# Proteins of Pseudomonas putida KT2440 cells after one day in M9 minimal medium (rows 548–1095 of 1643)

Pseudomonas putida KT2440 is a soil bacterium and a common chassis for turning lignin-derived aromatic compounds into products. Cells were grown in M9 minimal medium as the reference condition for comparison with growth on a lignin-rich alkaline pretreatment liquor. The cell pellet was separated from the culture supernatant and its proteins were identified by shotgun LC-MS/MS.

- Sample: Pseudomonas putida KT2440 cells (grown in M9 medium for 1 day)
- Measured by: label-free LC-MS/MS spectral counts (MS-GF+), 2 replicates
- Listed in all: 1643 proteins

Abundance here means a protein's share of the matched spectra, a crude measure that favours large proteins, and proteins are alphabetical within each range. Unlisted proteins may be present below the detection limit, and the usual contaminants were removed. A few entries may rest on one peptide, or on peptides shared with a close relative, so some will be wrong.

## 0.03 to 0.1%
gene_or_accession	protein_name
aroB	3-dehydroquinate synthase
astB	N-succinylarginine dihydrolase
atpB	ATP synthase subunit a
coq7	3-demethoxyubiquinol 3-hydroxylase
csrA	Translational regulator CsrA
cysS	Cysteine--tRNA ligase
fadA	3-ketoacyl-CoA thiolase
gatC	Aspartyl/glutamyl-tRNA(Asn/Gln) amidotransferase subunit C
glmM	Phosphoglucosamine mutase
hemC	Porphobilinogen deaminase
hisG	ATP phosphoribosyltransferase
hisZ	ATP phosphoribosyltransferase regulatory subunit
hldE	Bifunctional protein HldE
hslO	33 kDa chaperonin
ihfA	Integration host factor subunit alpha
infA	Translation initiation factor IF-1
kdsA2	2-dehydro-3-deoxyphosphooctonate aldolase 2
mcpG	Methyl-accepting chemotaxis protein McpG
msrA	Peptide methionine sulfoxide reductase MsrA
murD	UDP-N-acetylmuramoylalanine--D-glutamate ligase
NP_742187.1	transcriptional regulator MvaT, P16 subunit
NP_742214.1	CzcB family cobalt/zinc/cadmium efflux transporter membrane fusion protein
NP_742216.1	porin
NP_742286.1	lipoprotein
NP_742296.1	cytochrome c4
NP_742325.1	NAD(P)(+) transhydrogenase
NP_742350.1	hypothetical protein
NP_742531.1	carboxylesterase
NP_742537.1	acyl-CoA dehydrogenase
NP_742562.1	SpoVR family protein
NP_742596.1	hypothetical protein
NP_742710.1	UDP-N-acetylmuramate
NP_742727.1	hypothetical protein
NP_742737.1	LuxR family transcriptional regulator
NP_742744.1	3-ketoacyl-ACP reductase
NP_742760.1	methylmalonate-semialdehyde dehydrogenase
NP_742784.1	competence lipoprotein ComL
NP_742787.1	FAD-dependent pyridine nucleotide-disulfide oxidoreductase
NP_742844.1	hypothetical protein
NP_742911.1	hypothetical protein
NP_742937.1	FKBP-type peptidylprolyl isomerase
NP_742985.1	phosphonate ABC transporter substrate-binding protein
NP_742995.1	preprotein translocase subunit YajC
NP_743025.1	ornithine decarboxylase
NP_743043.1	peptide ABC transporter substrate-binding protein
NP_743049.1	Fis family transcriptional regulator
NP_743054.1	Pfpi family intracellular protease
NP_743101.1	tldD protein
NP_743114.1	ABC transporter ATP-binding protein
NP_743115.1	hypothetical protein
NP_743259.1	ATP-binding Mrp/Nbp35 family protein
NP_743283.1	OmpA/MotB domain-containing protein
NP_743292.1	hypothetical protein
NP_743337.1	ribonucleotide-diphosphate reductase subunit beta
NP_743390.1	hypothetical protein
NP_743392.1	hypothetical protein
NP_743406.1	hypothetical protein
NP_743469.1	hypothetical protein
NP_743474.1	aldo/keto reductase
NP_743538.1	3-carboxy-cis,cis-muconate cycloisomerase
NP_743587.1	sigma E regulatory protein MucB/RseB
NP_743601.1	ATP-dependent protease La
NP_743644.1	polyamine ABC transporter substrate-binding protein
NP_743659.1	OmpA/MotB domain-containing protein
NP_743912.1	hypothetical protein
NP_743919.1	short chain dehydrogenase
NP_743947.1	aldolase
NP_743971.1	zinc-containing alcohol dehydrogenase
NP_744014.1	OsmC family protein
NP_744151.1	O-succinylhomoserine sulfhydrylase
NP_744301.1	glycerophosphoryl diester phosphodiesterase
NP_744314.1	response regulator
NP_744387.1	peptidase M24
NP_744413.1	ABC transporter substrate-binding protein
NP_744487.1	2-methylcitrate dehydratase
NP_744508.1	spore coat U domain-containing protein
NP_744519.1	hypothetical protein
NP_744530.1	hypothetical protein
NP_744997.1	hypothetical protein
NP_745011.1	pyridine nucleotide-disulfide oxidoreductase
NP_745057.1	delta-aminolevulinic acid dehydratase
NP_745077.1	glutathione S-transferase
NP_745251.1	hypothetical protein
NP_745272.1	protein-tyrosine kinase
NP_745300.1	universal stress protein
NP_745301.1	inositol monophosphatase
NP_745516.1	2-ketogluconate 6-phosphate reductase
NP_745522.1	gluconate 2-dehydrogenase
NP_745645.1	cobalamin biosynthesis protein CobW
NP_745814.1	hypothetical protein
NP_745949.1	glutathione reductase
NP_746034.1	hypothetical protein
NP_746054.1	sterol-binding domain-containing protein
NP_746147.1	cupin
NP_746186.1	alpha-amylase
NP_746190.1	acyl-CoA dehydrogenase
NP_746353.1	disulfide isomerase/thiol-disulfide oxidase
NP_746374.1	cytochrome c oxidase, cbb3-type subunit III
NP_746447.1	purine-binding chemotaxis protein CheW
NP_746457.1	flagellar number regulator FleN
NP_746477.1	response regulator receiver protein
NP_746515.1	3-methyl-2-oxobutanoate dehydrogenase
NP_746591.1	arginine N-succinyltransferase subunit alpha
NP_746682.1	
NP_746729.1	fumarylacetoacetase
NP_746766.1	metallopeptidase, zinc binding
NP_746793.1	hypothetical protein
NP_746813.1	hypothetical protein
NP_746845.1	D-lactate dehydrogenase
NP_746866.1	zinc-containing alcohol dehydrogenase
NP_746868.1	acyl-CoA thioesterase
NP_746922.1	acyl dehydratase MaoC
NP_746967.1	short chain dehydrogenase/reductase oxidoreductase
NP_746975.1	azurin
NP_746985.1	iron ABC transporter substrate-binding protein
NP_747219.1	rhodanese domain-containing protein
NP_747281.1	spermidine/putrescine ABC transporter substrate-binding protein
NP_747283.1	aminotransferase
NP_747284.1	glutamine synthetase
NP_747310.1	flagellar basal body protein FliL
NP_747333.1	hypothetical protein
NP_747384.1	peptide ABC transporter substrate-binding protein
NP_747393.1	exodeoxyribonuclease III
NP_747396.2	hypothetical protein
NP_747410.1	LysR family transcriptional regulator
NP_747436.1	phosphoribosylaminoimidazole carboxylase ATPase subunit
NP_747454.1	hypothetical protein
NP_747466.1	cyclopropane-fatty-acyl-phospholipid synthase
NP_747484.1	two component heavy metal response transcriptional regulator
nuoB	NADH-quinone oxidoreductase subunit B
orn	Oligoribonuclease
parB	Probable chromosome-partitioning protein ParB
pdxH	Pyridoxine/pyridoxamine 5'-phosphate oxidase
pgi2	Glucose-6-phosphate isomerase 2
PP_2084	Putative 4-hydroxy-4-methyl-2-oxoglutarate aldolase
PP_5201	UPF0149 protein PP_5201
proA	Gamma-glutamyl phosphate reductase
pyrC	Dihydroorotase
quiP	Acyl-homoserine lactone acylase QuiP
rlmL	Ribosomal RNA large subunit methyltransferase K/L
rpiA	Ribose-5-phosphate isomerase A
rpmD	Large ribosomal subunit protein uL30
rpmE	Large ribosomal subunit protein bL31
rpmI	Large ribosomal subunit protein bL35
rpsT	Small ribosomal subunit protein bS20
rsmH	Ribosomal RNA small subunit methyltransferase H
speA	Biosynthetic arginine decarboxylase
ssuD	Alkanesulfonate monooxygenase
tgt	Queuine tRNA-ribosyltransferase
trpC	Indole-3-glycerol phosphate synthase
ubiG	Ubiquinone biosynthesis O-methyltransferase

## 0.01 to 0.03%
id	description
algB	Alginate biosynthesis transcriptional regulatory protein AlgB
argF	Ornithine carbamoyltransferase
astD	N-succinylglutamate 5-semialdehyde dehydrogenase
astE	Succinylglutamate desuccinylase
cmk	Cytidylate kinase
cpoB	Cell division coordinator CpoB
dapF	Diaminopimelate epimerase
darP	Dual-action ribosomal maturation protein DarP
dcd	dCTP deaminase
def1	Peptide deformylase 1
dnaJ	Chaperone protein DnaJ
dut	Deoxyuridine 5'-triphosphate nucleotidohydrolase
dxs	1-deoxy-D-xylulose-5-phosphate synthase
engB	Probable GTP-binding protein EngB
era	GTPase Era
eutC	Ethanolamine ammonia-lyase small subunit
fabA	3-hydroxydecanoyl-[acyl-carrier-protein] dehydratase
fmt	Methionyl-tRNA formyltransferase
folD2	Bifunctional protein FolD 2
folE1	GTP cyclohydrolase 1 1
gcvH2	Glycine cleavage system H protein 2
gcvT	Aminomethyltransferase
glmS	Glutamine--fructose-6-phosphate aminotransferase [isomerizing]
glnE	Bifunctional glutamine synthetase adenylyltransferase/adenylyl-removing enzyme
gloB	Hydroxyacylglutathione hydrolase
glyQ	Glycine--tRNA ligase alpha subunit
gpsA	Glycerol-3-phosphate dehydrogenase [NAD(P)+]
hemH	Ferrochelatase
hfq	RNA-binding protein Hfq
hisA	1-(5-phosphoribosyl)-5-[(5-phosphoribosylamino)methylideneamino] imidazole-4-carboxamide isomerase
hisB	Imidazoleglycerol-phosphate dehydratase
hisC	Histidinol-phosphate aminotransferase
hmgA	Homogentisate 1,2-dioxygenase
hmp	Flavohemoprotein
hscA	Chaperone protein HscA homolog
hslV	ATP-dependent protease subunit HslV
ispG	4-hydroxy-3-methylbut-2-en-1-yl diphosphate synthase (flavodoxin)
kdsA1	2-dehydro-3-deoxyphosphooctonate aldolase 1
kdsB	3-deoxy-manno-octulosonate cytidylyltransferase
lepA	Elongation factor 4
ligA	DNA ligase
mdh	Probable malate dehydrogenase
minC	Probable septum site-determining protein MinC
mnmA	tRNA-specific 2-thiouridylase MnmA
mnmE	tRNA modification GTPase MnmE
mnmG	tRNA uridine 5-carboxymethylaminomethyl modification enzyme MnmG
mscL	Large-conductance mechanosensitive channel
mupP	N-acetylmuramic acid 6-phosphate phosphatase
murG	UDP-N-acetylglucosamine--N-acetylmuramyl-(pentapeptide) pyrophosphoryl-undecaprenol N-acetylglucosamine transferase
nfuA	Fe/S biogenesis protein NfuA
NP_742189.1	hypothetical protein
NP_742211.1	heavy metal translocating P-type ATPase
NP_742215.1	CzcC family cobalt/zinc/cadmium efflux transporter outer membrane protein
NP_742235.1	potassium transporter peripheral membrane protein
NP_742244.1	shikimate 5-dehydrogenase
NP_742273.1	cytochrome c oxidase subunit II
NP_742291.1	homoserine kinase
NP_742315.1	sodium-dependent inorganic phosphate (Pi) transporter
NP_742327.1	acyl-CoA dehydrogenase
NP_742335.1	HlyD family type I secretion membrane fusion protein
NP_742336.1	toxin secretion ATP-binding protein
NP_742352.1	glutathione S-transferase
NP_742358.1	HemY domain-containing protein
NP_742360.1	anti-RNA polymerase sigma 70 factor
NP_742383.1	signal transduction protein
NP_742414.1	osmolarity response regulator
NP_742450.1	amino acid ABC transporter ATP-binding protein
NP_742466.1	hypothetical protein
NP_742488.1	threonine aldolase
NP_742502.1	glutathione S-transferase
NP_742508.1	lipopolysaccharide heptosyltransferase II
NP_742514.1	hypothetical protein
NP_742524.1	ACT domain-containing protein
NP_742533.1	dithiobiotin synthetase
NP_742553.1	sensory box protein
NP_742577.1	spermidine/putrescine ABC transporter ATPase
NP_742578.1	polyamine ABC transporter substrate-binding protein
NP_742586.1	anthranilate synthase component II
NP_742640.1	preprotein translocase subunit SecY
NP_742675.1	hypothetical protein
NP_742677.1	riboflavin biosynthesis protein RibD
NP_742699.1	hypothetical protein
NP_742704.1	acetyltransferase
NP_742706.1	ethanolamine ammonia lyase large subunit
NP_742713.1	hypothetical protein
NP_742739.1	lipoprotein
NP_742747.1	methyl-accepting chemotaxis transducer
NP_742755.1	short chain dehydrogenase
NP_742759.1	beta alanine--pyruvate transaminase
NP_742767.1	FKBP-type peptidylprolyl isomerase
NP_742801.1	hypothetical protein
NP_742873.1	hypothetical protein
NP_742886.1	hypothetical protein
NP_742898.1	hypothetical protein
NP_742904.1	NAD-dependent epimerase/dehydratase
NP_742923.1	glycerate dehydrogenase
NP_742929.1	response regulator/hypothetical protein
NP_742948.1	nicotinate-nucleotide pyrophosphorylase
NP_742953.1	DNA-binding transcriptional regulator FruR
NP_742954.1	phosphoenolpyruvate-protein phosphotransferase
NP_742955.1	1-phosphofructokinase
NP_742958.1	hypothetical protein
NP_742964.1	HlyD family type I secretion membrane fusion protein
NP_742965.1	protein secretion ABC efflux system, permease and ATP-binding protein
NP_742978.1	aminotransferase
NP_742998.1	hypothetical protein
NP_743016.1	hypothetical protein
NP_743019.1	aminotransferase
NP_743044.1	porin
NP_743045.1	peptide ABC transporter substrate-binding protein
NP_743062.1	winged helix family two component transcriptional regulator
NP_743075.1	diguanylate cyclase
NP_743080.1	hypothetical protein
NP_743098.1	Rne/Rng family ribonuclease
NP_743111.1	PTS transporter subunit IIA-like nitrogen-regulatory protein PtsN
NP_743117.1	YrbI family phosphatase
NP_743121.1	hypothetical protein
NP_743122.1	toluene tolerance family protein
NP_743139.1	hypothetical protein
NP_743154.1	hypothetical protein
NP_743172.1	glucokinase
NP_743221.1	glutamate synthase, large subunit
NP_743242.1	glutaredoxin-like protein
NP_743243.1	bacterioferritin
NP_743248.1	OmpA family outer membrane protein
NP_743260.1	cold-shock domain-contain protein
NP_743274.1	pyridoxal-phosphate dependent enzyme family protein
NP_743296.1	hypothetical protein
NP_743298.1	branched chain amino acid ABC transporter ATP-binding protein
NP_743315.1	sensory box protein
NP_743350.1	hypothetical protein
NP_743367.1	histidine triad (HIT) protein
NP_743379.1	biopolymer transport protein TolQ
NP_743395.1	alkyl hydroperoxide reductase
NP_743396.1	glycine cleavage system transcriptional repressor
NP_743462.1	hypothetical protein
NP_743478.1	ubiquinol--cytochrome c reductase, cytochrome b
NP_743482.1	transport-associated protein
NP_743506.1	glutathione S-transferase
NP_743507.1	hypothetical protein
NP_743517.1	hypothetical protein
NP_743526.1	formyltetrahydrofolate deformylase
NP_743532.1	phosphate transporter
NP_743539.1	3-oxoadipate enol-lactonase
NP_743540.1	4-carboxymuconolactone decarboxylase
NP_743551.1	NAD-dependent epimerase/dehydratase
NP_743562.1	beta-glucosidase
NP_743570.1	enoyl-CoA hydratase
NP_743581.1	hypothetical protein
NP_743585.1	RNA polymerase sigma factor AlgU
NP_743590.1	signal peptidase I
NP_743633.1	L-carnitine dehydratase/bile acid-inducible protein F
NP_743661.1	hypothetical protein
NP_743667.1	carboxyvinyl-carboxyphosphonate phosphorylmutase
NP_743675.1	hypothetical protein
NP_743745.1	succinyldiaminopimelate transaminase
NP_743747.1	methionine aminopeptidase
NP_743779.1	peptidase M23B
NP_743788.1	hypothetical protein
NP_743797.1	hypothetical protein
NP_743801.1	trp repressor binding protein
NP_743815.1	hypothetical protein
NP_743823.1	hypothetical protein
NP_743846.1	aromatic hydrocarbon degradation protein
NP_743899.1	acetate permease
NP_743942.1	glycosyl transferase family protein
NP_743943.1	hypothetical protein
NP_743946.1	acylneuraminate cytidylyltransferase
NP_743950.1	hypothetical protein
NP_743955.1	oxidoreductase Rmd
NP_743974.1	methyl-accepting chemotaxis sensory transducer
NP_743981.1	isochorismatase superfamily hydrolase
NP_744000.1	enoyl-CoA hydratase
NP_744020.1	ISPpu8, transposase
NP_744027.1	aminotransferase
NP_744031.1	hypothetical protein
NP_744049.1	glutathione S-transferase
NP_744064.1	hypothetical protein
NP_744070.1	3-oxoacyl-ACP synthase
NP_744134.1	sensory box protein
NP_744138.1	UbiE/COQ5 family methlytransferase
NP_744152.1	oxidoreductase
NP_744186.1	dihydrodipicolinate synthetase
NP_744249.1	hypothetical protein
NP_744270.1	lipoprotein
NP_744271.1	molybdenum cofactor biosynthesis protein B
NP_744272.1	molybdopterin biosynthesis MoeA protein
NP_744279.1	lytic transglycosylase
NP_744280.1	ABC transporter ATP-binding protein
NP_744294.1	beta-hexosaminidase
NP_744297.1	transcription-repair coupling factor
NP_744338.1	hypothetical protein
NP_744355.1	U32 family peptidase
NP_744364.1	acetyl-CoA acetyltransferase
NP_744382.1	isochorismatase superfamily hydrolase
NP_744456.1	CHAD domain-containing protein
NP_744477.1	phosphoadenosine phosphosulfate reductase
NP_744479.1	alpha-L-glutamate ligase
NP_744480.1	hypothetical protein
NP_744486.1	hypothetical protein
NP_744507.1	spore coat U domain-containing protein
NP_744608.1	inosine/uridine-preferring nucleoside hydrolase
NP_744635.1	aldehyde dehydrogenase
NP_744681.1	glutathione S-transferase
NP_744690.1	trans-aconitate 2-methyltransferase
NP_744714.1	major facilitator superfamily transporter
NP_744809.1	LuxR family transcriptional regulator
NP_744819.1	cytochrome c-type protein
NP_745019.1	hypothetical protein
NP_745071.1	hypothetical protein
NP_745073.1	carboxynorspermidine decarboxylase
NP_745076.1	amidase
NP_745088.1	sensor histidine kinase
NP_745243.1	hypothetical protein
NP_745259.1	ISPpu13, transposase Orf3
NP_745270.1	polysaccharide export protein
NP_745274.1	hypothetical protein
NP_745278.1	transferase hexapeptide repeat containing protein
NP_745283.1	glycoside hydrolase family protein
NP_745298.1	hypothetical protein
NP_745391.1	Dyp-type peroxidase
NP_745433.1	universal stress protein
NP_745504.1	response regulator
NP_745523.1	gluconate 2-dehydrogenase
NP_745524.1	gluconate 2-dehydrogenase
NP_745554.1	thermoresistant glucokinase carbohydrate kinase
NP_745559.1	sensor histidine kinase
NP_745582.1	glyoxalase/bleomycin resistance protein/dioxygenase
NP_745628.1	enoly-coenzyme A hydratase/isomerase
NP_745629.1	acyl-CoA dehydrogenase
NP_745633.1	endoribonuclease L-PSP
NP_745667.1	hypothetical protein
NP_745684.1	short chain dehydrogenase/reductase oxidoreductase
NP_745695.1	glycine betaine ABC transporter substrate-binding protein
NP_745706.1	quinate dehydrogenase
NP_745727.1	malate/L-lactate dehydrogenase
NP_745738.1	ketoglutarate semialdehyde dehydrogenase
NP_745739.1	GntR family transcriptional regulator
NP_745772.1	sulfonate ABC transporter substrate-binding protein
NP_745774.1	acyl-CoA dehydrogenase
NP_745785.1	GntR family transcriptional regulator
NP_745824.1	DNA helicase-like protein
NP_745885.1	3-hydroxybutyryl-CoA dehydrogenase
NP_745897.1	hypothetical protein
NP_745915.1	hypothetical protein
NP_745917.1	hypothetical protein
NP_745918.1	non-ribosomal peptide synthetase
NP_745920.1	diaminopimelate epimerase
NP_745934.1	hypothetical protein
NP_745944.1	polyamine ABC transporter substrate-binding protein
NP_745953.1	cytochrome c-type protein
NP_745958.1	molybdenum ABC transporter substrate-binding protein
NP_745964.1	non-specific serine/threonine protein kinase
NP_746118.1	hypothetical protein
NP_746124.1	sulfur relay protein TusC
NP_746177.1	malto-oligosyltrehalose trehalohydrolase
NP_746179.1	malto-oligosyltrehalose synthase
NP_746191.1	propionyl-CoA carboxylase
NP_746193.1	acetyl-CoA carboxylase, biotin carboxylase
NP_746234.1	NolW domain-containing protein
NP_746265.1	peptide ABC transporter substrate-binding protein
NP_746284.1	phosphohistidine phosphatase SixA
NP_746309.1	succinate dehydrogenase, hydrophobic membrane anchor protein
NP_746366.1	cbb3-type cytochrome c oxidase subunit I
NP_746395.1	xanthine dehydrogenase, XdhB subunit
NP_746397.1	guanine deaminase
NP_746399.1	GntR family transcriptional regulator
NP_746415.1	2-hydroxy-3-oxopropionate reductase
NP_746432.1	2-hydroxyacid dehydrogenase
NP_746455.1	response regulator receiver protein
NP_746456.1	flagellar biosynthesis sigma factor
NP_746458.1	flagellar biosynthesis regulator FlhF
NP_746473.1	flagellar basal body protein FliL
NP_746476.1	Hpt protein
NP_746478.1	anti-sigma-factor antagonist
NP_746489.1	flagellar protein FliS
NP_746493.1	beta-ketoacyl-ACP synthase
NP_746494.1	flagellar hook-associated protein FlgL
NP_746507.1	chemotaxis protein CheV
NP_746510.1	FlgN family protein
NP_746516.1	2-oxoisovalerate dehydrogenase subunit beta
NP_746518.1	dihydrolipoamide dehydrogenase
NP_746587.1	hypothetical protein
NP_746590.1	arginine N-succinyltransferase subunit beta
NP_746627.1	hypothetical protein
NP_746654.1	3-oxoacyl-ACP synthase
NP_746658.1	long-chain-fatty-acid--CoA ligase
NP_746661.1	acyl dehydratase MaoC
NP_746665.1	hypothetical protein
NP_746672.1	RNA binding S1 domain-containing protein
NP_746679.1	hypothetical protein
NP_746700.1	ribonuclease D
NP_746725.1	hypothetical protein
NP_746726.1	leucine dehydrogenase
NP_746741.1	short chain dehydrogenase
NP_746742.1	hypothetical protein
NP_746750.1	carbon starvation protein CstA
NP_746751.1	type IV pilus assembly PilZ
NP_746788.1	acetolactate synthase 3 regulatory subunit
NP_746794.1	hypothetical protein
NP_746805.1	Fis family transcriptional regulator
NP_746806.1	poly(A) polymerase
NP_746828.1	hypothetical protein
NP_746839.1	SmpA/OmlA domain-containing protein
NP_746848.1	type I restriction-modification system, R subunit
NP_746887.1	phosphomethylpyrimidine kinase
NP_746894.1	hypothetical protein
NP_746976.1	hypothetical protein
NP_746991.1	methyl-accepting chemotaxis sensory transducer
NP_747001.1	hypothetical protein
NP_747007.1	flagellar motor protein MotB
NP_747010.1	rhodanese domain-containing protein
NP_747012.1	phosphoserine phosphatase SerB
NP_747014.1	hypothetical protein
NP_747015.1	DNA topoisomerase IV subunit A
NP_747018.1	DNA topoisomerase IV subunit B
NP_747022.1	NUDIX hydrolase
NP_747034.1	FAD dependent oxidoreductase
NP_747041.1	glycosyl transferase family protein
NP_747055.1	ATP-dependent RNA helicase DbpA
NP_747093.1	response regulator receiver protein
NP_747107.1	poly(3-hydroxyalkanoate) polymerase 2
NP_747129.1	proline iminopeptidase
NP_747156.1	rhodanese domain-containing protein
NP_747170.1	thioredoxin
NP_747171.1	ParA family protein
NP_747178.1	sporulation domain-containing protein
NP_747185.1	penicillin-binding protein
NP_747191.1	sporulation domain-containing protein
NP_747212.1	signal recognition particle-docking protein FtsY
NP_747254.1	fumarylacetoacetate (FAA) hydrolase
NP_747255.1	FAD linked oxidase domain-containing protein
NP_747257.1	hypothetical protein
NP_747266.1	NLPA lipoprotein
NP_747272.1	sulfate ABC transporter substrate-binding protein
NP_747275.1	RND efflux transporter
NP_747276.1	RND family efflux transporter MFP subunit
NP_747285.1	glutamine synthetase
NP_747288.1	adenylate cyclase
NP_747297.1	iron ABC transporter substrate-binding protein
NP_747298.1	2-octaprenyl-3-methyl-6-methoxy-1,4-benzoquinol hydroxylase
NP_747300.1	2-octaprenyl-6-methoxyphenyl hydroxylase
NP_747301.1	peptidase M24
NP_747303.1	hypothetical protein
NP_747317.1	Ppx/GppA phosphatase
NP_747321.1	isoprenoid biosynthesis protein with amidotransferase-like domain
NP_747330.1	hypothetical protein
NP_747332.1	HAD superfamily hydrolase
NP_747353.1	amidohydrolase
NP_747359.1	aldehyde dehydrogenase
NP_747412.1	signal transduction protein
NP_747425.1	response regulator receiver protein
NP_747433.1	aldose 1-epimerase
NP_747453.1	DNA-dependent helicase II
NP_747485.1	heavy metal sensor signal transduction histidine kinase
nusB	Transcription antitermination protein NusB
obg	GTPase Obg
panB	3-methyl-2-oxobutanoate hydroxymethyltransferase
pdxB	Erythronate-4-phosphate dehydrogenase
phhB	Pterin-4-alpha-carbinolamine dehydratase
PP_0285	Probable Fe(2+)-trafficking protein
PP_1289	UPF0246 protein PP_1289
PP_1901	UPF0434 protein PP_1901
PP_2081	Putative phosphoenolpyruvate synthase regulatory protein
PP_2442	UPF0502 protein PP_2442
PP_2550	Probable transcriptional regulatory protein PP_2550
PP_4268	Nucleoid-associated protein PP_4268
PP_4590	YcgL domain-containing protein PP_4590
PP_5100	dITP/XTP pyrophosphatase
prfC	Peptide chain release factor 3
psd	Phosphatidylserine decarboxylase proenzyme
pyrD	Dihydroorotate dehydrogenase (quinone)
pyrE	Orotate phosphoribosyltransferase
pyrF	Orotidine 5'-phosphate decarboxylase
quiC1	3-dehydroshikimate dehydratase
rdgC	Recombination-associated protein RdgC
recA	Protein RecA
rhlB	ATP-dependent RNA helicase RhlB
ribA	GTP cyclohydrolase-2
rimM	Ribosome maturation factor RimM
rimP	Ribosome maturation factor RimP
rpmH	Large ribosomal subunit protein bL34
rpoN	RNA polymerase sigma-54 factor
rpoZ	DNA-directed RNA polymerase subunit omega
rsmA	Ribosomal RNA small subunit methyltransferase A
selA	L-seryl-tRNA(Sec) selenium transferase
selD	Selenide, water dikinase
ssb	Single-stranded DNA-binding protein
thiE	Thiamine-phosphate synthase
thiG	Thiazole synthase
trmB	tRNA (guanine-N(7)-)-methyltransferase
trpD	Anthranilate phosphoribosyltransferase
ttgB	Probable efflux pump membrane transporter TtgB
uvrA	UvrABC system protein A
xpt	Xanthine phosphoribosyltransferase
ycgR	Flagellar brake protein YcgR
ydiJ	D-2-hydroxyglutarate dehydrogenase